Title: Glycogen phosphorylase (GPH1), Saccharomyces cerevisiae

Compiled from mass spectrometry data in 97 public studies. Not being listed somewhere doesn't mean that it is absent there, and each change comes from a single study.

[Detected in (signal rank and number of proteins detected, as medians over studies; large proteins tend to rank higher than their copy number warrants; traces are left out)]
• meiotic cells — rank 94 of 2600 (1 study)
• colonies — rank 160 of 2500 (1 study)
• cultured cells — rank 510 of 2900 (85 studies, middle half 270 to 950)
• yeast bread (Triticum aestivum with Saccharomyces cerevisiae) — rank 690 of 1400 (1 study)

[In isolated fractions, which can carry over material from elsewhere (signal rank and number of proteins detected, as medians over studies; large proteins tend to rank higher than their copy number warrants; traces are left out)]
• cultured cells, vacuoles — rank 250 of 1200 (2 studies, 230 to 270)
• cultured cells, soluble fraction — rank 460 of 2700 (2 studies, 310 to 610)
• cultured cells, chromatin — rank 630 of 4600 (1 study)
• cultured cells, insoluble fraction — rank 770 of 3300 (1 study)

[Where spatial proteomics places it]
• cytosol — yeast cells

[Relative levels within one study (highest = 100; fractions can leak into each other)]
• fractions of cultured cells: whole 100, crude membranes 18, carbonate-washed membranes 15, ER membranes, Rtn1 immunoisolation 9

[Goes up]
• tunicamycin (4 h) vs untreated — wild-type Saccharomyces cerevisiae cells grown in SCD medium — 4.4x (n=4)
• rpn4 deletion vs wild type, both untreated — wild-type Saccharomyces cerevisiae cells grown in SCD medium — 3.7x (n=4)
• tunicamycin (4 h) vs untreated, in rpn4 deletion cells — wild-type Saccharomyces cerevisiae cells grown in SCD medium — 2.8x (n=4)
• 37 °C for 30 min vs 25 °C — soluble fraction of Saccharomyces cerevisiae cultures — 2.2x (n=6)
• 37 °C for 30 min then recovery at 25 °C vs 25 °C — soluble fraction of Saccharomyces cerevisiae cultures — 3.9x (n=3)
• 42 °C for 30 min then recovery at 25 °C vs 25 °C — soluble fraction of Saccharomyces cerevisiae cultures — 1.6x (n=3)
• nitrogen limitation (C/N 30) vs carbon limitation — Saccharomyces cerevisiae chemostat cultures at dilution rate 0.2 per hour — 2.1x (n=2)
• nitrogen limitation (C/N 50) vs carbon limitation — Saccharomyces cerevisiae chemostat cultures at dilution rate 0.2 per hour — 1.9x (n=2)
• NatA knockout vs wild type, both grown on glycerol — BY4741 yeast cells — 1.5x (n=3)
• heat stress 37 °C for 30 min vs 25 °C, both with bortezomib — Saccharomyces cerevisiae cells in culture, treated with bortezomib — 3x (n=3)
• 12 °C vs 30 °C — Saccharomyces cerevisiae bioethanol strain Ethanol Red grown in anaerobic glucose-limited chemostats — 2.2x (n=3)
• ups1Δ vs wild type — Saccharomyces cerevisiae cells grown in synthetic complete glucose medium — 1.5x (n=4)
• 42 °C for 60 min vs 25 °C, wild type — Saccharomyces cerevisiae cells — 2.5x (n=3)
• 37 °C for 60 min vs 25 °C, wild type — Saccharomyces cerevisiae cells — 8x (n=2)
• 42 °C for 30 min vs 25 °C, control strain — Saccharomyces cerevisiae anchor-away strain cells — 5.6x (n=3)
• 42 °C for 30 min vs 25 °C, Hsf1-depleted Msn2/4-deleted cells — Saccharomyces cerevisiae anchor-away strain cells — 5.2x (n=3)
• rrp6 deletion vs wild type, both naive — Saccharomyces cerevisiae BY4741 rrp6 deletion cells vs Saccharomyces cerevisiae BY4741 wild-type cells — 1.9x (n=4)
• 41°C for 4 h vs 25°C, in wild-type — Saccharomyces cerevisiae BY4741 cells grown in YPD — 2.3x (n=3)
• heat stress (39 C) vs unstressed — formaldehyde cross-linked total lysate (low-speed clarified) of Saccharomyces cerevisiae cells expressing Myc-tagged Tpk3 — 1.9x (n=3)
• 2 h glycerol at 37°C vs glucose, wild type — Saccharomyces cerevisiae BY4741 cells — 4.6x (n=4)
• desiccated and rehydrated soluble fraction vs total lysate — clarified lysate of Saccharomyces cerevisiae BY4742 cells from log-phase culture — 1.7x (n=3)
• ethanol vs glucose as carbon source, wild type — Saccharomyces cerevisiae cells — 23x (n=4)
• prior heat shock vs no heat shock, 1 h glucose starvation — haploid Saccharomyces cerevisiae cells grown in SCD medium — 1.9x (n=4)
• prior heat shock vs no heat shock, 20 h glucose starvation — haploid Saccharomyces cerevisiae cells grown in SCD medium — 2x (n=4)
• prior heat shock vs no heat shock, 1 h glucose starvation with antimycin A — haploid Saccharomyces cerevisiae cells grown in SCD medium — 1.6x (n=4)

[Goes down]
• whi2 deletion vs wild type — Saccharomyces cerevisiae P1 strain colonies grown 4 days on GMA medium — 1.8x (n=3)
• psr1 psr2 double deletion vs wild type — Saccharomyces cerevisiae P1 strain colonies grown 4 days on GMA medium — 2.3x (n=3)
• 24 h vs start of fermentation — Saccharomyces cerevisiae yeast cells in beer fermentation — 26x (n=2)
• Hsf1 depletion with Msn2/Msn4 deletion vs wild type, at 25 °C — Saccharomyces cerevisiae cells — 50x (n=3)
• Hsf1 depletion with Msn2/Msn4 deletion vs wild type, at 37 °C for 60 min — Saccharomyces cerevisiae cells — 1100x (n=3)
• Hsf1 depletion with Msn2/Msn4 deletion vs wild type, at 42 °C for 60 min — Saccharomyces cerevisiae cells — 190x (n=3)
• Hsf1 depletion with Msn2/Msn4 deletion vs control strain, at 25 °C — Saccharomyces cerevisiae anchor-away strain cells — 33x (n=3); this study has 2 more such comparisons
• 2 h recovery vs YPE growth, wild type — Saccharomyces cerevisiae cells — 2x (n=3)
• tif51A-3 eIF5A mutant vs wild-type, both at 25°C — Saccharomyces cerevisiae BY4741 cells grown in YPD — 2.7x (n=3)
• pho81 deletion vs wild type, both under phosphate starvation — Saccharomyces cerevisiae W303-derived yeast cells — 2.1x (n=3)
• atg13 pho81 double deletion vs wild type, both under phosphate starvation — Saccharomyces cerevisiae W303-derived yeast cells — 2.1x (n=3)
• glucose starvation in SC medium for 1 h vs exponential growth in glucose medium — haploid Saccharomyces cerevisiae cells grown in SCD medium — 1.8x (n=4)
• glucose starvation in SC medium for 20 h vs exponential growth in glucose medium — haploid Saccharomyces cerevisiae cells grown in SCD medium — 1.8x (n=4)

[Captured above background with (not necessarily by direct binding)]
• Phb2-FLAG pull-down vs untagged wild-type control, LDS elution — anti-FLAG pull-downs from lysed mitochondria of Saccharomyces cerevisiae — 4.1x (n=3)

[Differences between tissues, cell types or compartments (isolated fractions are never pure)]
• Elo3-isolated ER membranes vs whole cell lysate — Saccharomyces cerevisiae cells expressing Elo3 bait grown in SCD complete medium — 3.5x lower (n=3)
• Rtn1-isolated ER membranes vs whole cell lysate — Saccharomyces cerevisiae cells expressing Rtn1 bait grown in SCD complete medium — 3x lower (n=3)

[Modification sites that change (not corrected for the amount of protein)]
• S19 phosphorylation (P06738): rim15 deletion vs wild type, both treated with rapamycin for 1 h — Saccharomyces cerevisiae cells grown in synthetic dextrose complete medium — 2.4x lower (n=3)
• S19 phosphorylation (P06738): 8 days of starvation vs exponential growth, both untreated — Saccharomyces cerevisiae cells grown in SD medium — 5.6x lower (n=3)
• S333 phosphorylation (P06738): rapamycin for 1 h vs untreated, in npr1 deletion cells — Saccharomyces cerevisiae cells grown in synthetic dextrose complete medium — 3.8x higher (n=3)
• T31 phosphorylation (P06738): rapamycin for 1 h vs untreated, in npr1 deletion cells — Saccharomyces cerevisiae cells grown in synthetic dextrose complete medium — 1.7x lower (n=3)